# Mus musculus Aox2 Aldehyde oxidase 2

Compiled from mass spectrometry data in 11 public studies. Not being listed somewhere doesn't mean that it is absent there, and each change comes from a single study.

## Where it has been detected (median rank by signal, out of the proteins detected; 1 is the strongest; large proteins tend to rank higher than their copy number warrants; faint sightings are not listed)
• cortical GFP-negative cells  rank 1200 of 4700 (1 study)
• gonadal adipose tissue  rank 3700 of 6400 (1 study)
• gonadal white adipocytes  rank 4900 of 7600 (1 study)
• thoracic aorta  rank 5200 of 7900 (1 study)

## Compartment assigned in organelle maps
• cytoplasm  liver

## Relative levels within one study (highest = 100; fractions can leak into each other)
• liver 100, kidney 30, brain 10

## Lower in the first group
• medium from Atg7 knockout adipocytes vs medium from wild type adipocytes, both on high-fat diet [medium conditioned for 24 h by gonadal white adipose tissue adipocytes from high-fat-diet-fed mice]: 5-fold (n=4)
• advanced NASH (fibrotic) vs normal [liver of mice]: 1.5-fold (n=8)
• cold (5 °C) vs thermoneutral (30 °C), 3 weeks [liver of male C57BL/6J mice]: 1.6-fold (n=8)
• C26 tumour-bearing cachexia vs PBS control, both vehicle-treated [liver of adult male CD2F1 mice]: 2.6-fold (n=4)
• bleomycin-induced fibrosis at day 28 vs healthy day 0 [lung tissue of mice]: 1.7-fold (n=4)
• spared nerve injury vs sham surgery, 14 days after [sciatic nerve of 4-week-old male mice]: 1.8-fold (n=6)

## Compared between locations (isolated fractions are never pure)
• GFP-positive interneurons vs GFP-negative cells, both sham [Mus musculus]: 4.7-fold lower (n=6)
• liver vs brain [Mus musculus]: 10-fold higher (n=2)